PE O-16:1_20:3

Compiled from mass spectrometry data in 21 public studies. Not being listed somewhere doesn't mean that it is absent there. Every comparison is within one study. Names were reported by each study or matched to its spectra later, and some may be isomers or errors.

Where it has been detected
  MIA PaCa-2 cells (Homo sapiens) — 3 studies
  PANC-1 cells (Homo sapiens) — 2 studies
  K562 cells (Homo sapiens) — 1 study
  tongue (Homo sapiens) — 1 study
  breast milk (Homo sapiens) — 1 study
  blood plasma (Homo sapiens) — 1 study
  A549 cells (Homo sapiens) — 1 study
  A549 cells (Homo sapiens with Rickettsia parkeri) — 1 study
  HCT116 spheroids (Homo sapiens) — 1 study
  HT-29 spheroids (Homo sapiens) — 1 study
  blood (Homo sapiens) — 1 study
  RCC4 cells (Homo sapiens) — 1 study
  dorsolateral prefrontal cortex (Homo sapiens) — 1 study
  C2C12 cells (Mus musculus) — 1 study
  adrenal gland (Mus musculus) — 1 study
  ear skin (Mus musculus) — 1 study
  eye (Mus musculus) — 1 study
  testis (Mus musculus) — 1 study
  white adipose tissue (Mus musculus) — 1 study
  retina (Mus musculus) — 1 study
  liver (Mus musculus) — 1 study
  bone marrow-derived macrophages (Mus musculus) — 1 study
  blood serum (Rattus norvegicus) — 1 study
  hippocampus (Rattus norvegicus) — 1 study
  kidney (Rattus norvegicus) — 1 study
  lung (Rattus norvegicus) — 1 study
  liver (Rattus norvegicus) — 1 study
  optic chiasm (Xenopus laevis) — 1 study

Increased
  adrenal gland of 8-10 week old male C57BL/6J mice; Fads2 knockout vs wild type: 6.6× (n=3)
  plasma of female mice with experimental autoimmune encephalomyelitis; lauric acid-rich diet vs normal chow, both with vehicle: 5.3× (n=9)
  bone marrow-derived macrophages from mice; LPS plus IFNγ vs untreated: 1.7× (n=4)
  breast milk of lactating women; 3 months after delivery vs at delivery: 2.2× (n=44)
  ear skin of 8-10 week old male C57BL/6J mice; Fads2 knockout vs wild type: 2.9× (n=3)
  human HCT 116 colon carcinoma cells; outer layer of 3D spheroid vs 2D monolayer: 1.6× (n=4)
  testis of 8-10 week old male C57BL/6J mice; Fads2 knockout vs wild type: 6.6× (n=3)
  white adipose tissue of 8-10 week old male C57BL/6J mice; Fads2 knockout vs wild type: 2.2× (n=3)